Arabidopsis thaliana ATP-dependent zinc metalloprotease FTSH 8, chloroplastic (FTSH8)

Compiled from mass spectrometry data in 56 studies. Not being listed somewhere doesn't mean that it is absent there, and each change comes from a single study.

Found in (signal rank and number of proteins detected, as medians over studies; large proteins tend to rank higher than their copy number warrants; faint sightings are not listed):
  rosette — rank 220 of 3800 (3 studies, 150 to 600)
  seedling (Arabidopsis thaliana with Actinacidiphila cocklensis) — rank 260 of 2400 (1 study)
  shoot — rank 390 of 4100 (6 studies, 120 to 1300)
  seedling (Arabidopsis thaliana with Actinacidiphila bryophytorum) — rank 300 of 2400 (1 study)
  dry seed — rank 530 of 2800 (1 study)
  seed — rank 900 of 7800 (1 study)
  seedling — rank 750 of 3800 (16 studies, middle half 420 to 1100)
  leaf — rank 730 of 2500 (13 studies, middle half 670 to 1000)
  whole plant — rank 1400 of 4500 (4 studies, 620 to 2100)
  leaf epidermis — rank 1600 of 3700 (1 study)
  leaf epidermis (Arabidopsis thaliana with Fusarium graminearum) — rank 1600 of 3600 (1 study)
  root — rank 2500 of 7600 (3 studies, 1900 to 3300)
  cell suspension culture — rank 2900 of 4800 (1 study)

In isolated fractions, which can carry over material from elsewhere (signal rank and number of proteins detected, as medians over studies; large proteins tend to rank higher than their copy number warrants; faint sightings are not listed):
  shoot, thylakoids — rank 130 of 2600 (1 study)
  chloroplasts — rank 170 of 3700 (1 study)
  leaf, thylakoid BN-PAGE band 1 — rank 75 of 460 (1 study)
  thylakoid, stroma lamellae — rank 74 of 410 (1 study)
  leaf, thylakoid BN-PAGE band 2 — rank 77 of 440 (1 study)
  leaf, thylakoid BN-PAGE band 3 — rank 84 of 380 (1 study)
  leaf, chloroplasts — rank 190 of 1400 (1 study)
  leaf, thylakoid membranes — rank 170 of 1100 (3 studies, 140 to 290)
  seed, monosomes — rank 1300 of 6300 (1 study)
  seed, polysomes — rank 1300 of 5300 (1 study)

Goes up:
  rosette leaves of Arabidopsis thaliana Col-0 plants; combined high light and chilling stress (72 h) vs control conditions, in Col-0: 2.1× (n=3)
  seeds of Arabidopsis thaliana accession Cvi-0 vs seeds of Arabidopsis thaliana accession Col-0; Cvi-0 vs Col-0, imbibed seeds, polysomal fraction: 2.6× (n=3)
  whole seedlings of Arabidopsis thaliana Col-0 grown 3 days in the dark; 24 h white light vs 0 h (etiolated): 2.3× (n=3)
  whole seedlings of Arabidopsis thaliana Col-0 grown 3 days in the dark; 48 h white light vs 0 h (etiolated): 3.3× (n=3)
  whole seedlings of Arabidopsis thaliana Col-0 grown 3 days in the dark; 72 h white light vs 0 h (etiolated): 3.3× (n=3)
  whole seedlings of Arabidopsis thaliana Col-0 grown 3 days in the dark; 96 h white light vs 0 h (etiolated): 3.3× (n=3)
  Arabidopsis thaliana cell suspension cultures; light-grown vs dark-grown: 4.4× (n=4)

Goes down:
  seeds of Arabidopsis thaliana accession Cvi-0; imbibed (48 h) vs after-ripened seeds, monosomal fraction: 3× (n=3)
  3-day-old Arabidopsis thaliana seedlings; bpg2 mutant with heterozygous uS10c deletion vs wild type: 1.6× (n=3)
  seedlings of Arabidopsis thaliana Col-0; 150 mM NaCl for 2 days vs untreated, in Col-0: 1.6× (n=3)
  6-day-old Arabidopsis thaliana Col-0 seedlings; lincomycin vs untreated, in Col-0: 11× (n=3)
  6-day-old Arabidopsis thaliana gun1-102 mutant seedlings; lincomycin vs untreated, in gun1-102 mutant: 12× (n=3)
  whole Arabidopsis thaliana plants; var1-1 mutant vs wild type, at 22 °C: 2.4× (n=3)
  whole Arabidopsis thaliana plants; var1-1 mutant vs wild type, under cold stress at 12 °C: 3.9× (n=3)

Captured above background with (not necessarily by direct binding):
  anti-GFP pull-downs from three-week-old Arabidopsis thaliana plants; SWP73B-YFP pull-down vs YFP-only control: 2× (n=6)